**Targeted metabolite panel of whole young female Drosophila pseudoobscura**

Virgin female Drosophila pseudoobscura were reared on banana medium and frozen whole at 5 days after eclosion. Small polar metabolites were extracted with water and methanol and measured by targeted HILIC LC-MS/MS in multiple-reaction-monitoring mode. D. pseudoobscura belongs to the obscura group, distant from D. melanogaster within the genus.

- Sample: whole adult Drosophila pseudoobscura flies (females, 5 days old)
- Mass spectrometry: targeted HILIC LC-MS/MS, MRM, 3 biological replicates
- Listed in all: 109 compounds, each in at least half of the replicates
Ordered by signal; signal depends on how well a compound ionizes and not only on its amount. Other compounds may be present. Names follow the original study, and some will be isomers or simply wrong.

Rank,Molecule
1,Proline
2,Histidine
3,Arginine
4,CAR 2:0
5,Glutamine
6,Hexose phosphate
7,1-Methyladenosine
8,AMP
9,Choline
10,Glutamic acid
11,Sucrose
12,Glucose
13,Histamine
14,Carnitine
15,Xanthurenic acid
16,Inosine
17,Taurine
18,Alanine
19,Adenosine
20,Lysine
21,Uric acid
22,Glycerol 3-phosphate
23,Leucine
24,Succinic acid
25,Phenylalanine
26,Serine
27,Tyrosine
28,Glutathione
29,Isoleucine
30,Acetylcholine
31,Guanosine
32,Tryptophan
33,Pipecolic acid
34,5-Aminovaleric acid
35,Threonine
36,Kynurenine
37,Adenine
38,IMP
39,3-Hydroxykynurenine
40,Methionine
41,Ribose 5-phosphate
42,Valine
43,2-Hydroxyglutaric acid
44,Aspartic acid
45,2-Oxoglutaric acid
46,4-Pyridoxic acid
47,Asparagine
48,Lactic acid
49,Putrescine
50,Trimethylamine
51,Pantothenic acid
52,1-Methylhistidine or 3-Methylhistidine
53,Glutathione disulfide
54,Agmatine
55,Cytidine
56,Ornithine
57,Dimethylglycine
58,4-Hydroxybutyric acid
59,Glycine
60,Xanthine
61,Betaine
62,Uridine
63,Biotin
64,Sarcosine
65,Glyceraldehyde 3-phosphate
66,Isovaleric acid
67,Xanthosine
68,Azelaic acid
69,3-Aminoisobutyric acid
70,Linolenic acid
71,Cadaverine
72,CMP
73,Acetoacetic acid
74,Glyceric acid
75,Allantoin
76,Sorbitol
77,Tryptamine
78,Pyruvic acid
79,Anthranilic acid
80,Benzoic acid
81,Citrulline
82,Cysteinylglycine
83,Nicotinamide
84,Hypoxanthine
85,Adipic acid
86,GMP
87,ADP
88,Inositol
89,Nicotinic acid
90,Glyceraldehyde
91,Glucuronic acid
92,Myristic acid
93,Cystine
94,Deoxycarnitine
95,Citraconic acid
96,Homovanillic acid
97,2-Hydroxyisovaleric acid
98,Leucic acid
99,Glutaric acid
100,dCMP
101,Fumaric acid
102,Oxaloacetic acid
103,GABA
104,Uracil
105,Heptadecanoic acid
106,UDP
107,Cystathionine
108,3-Methyl-2-oxovaleric acid
109,Homocysteine

Proline and histidine top the panel, followed by arginine, acetylcarnitine, glutamine and hexose phosphates. Free amino acids and energy intermediates make up most of the leading rows.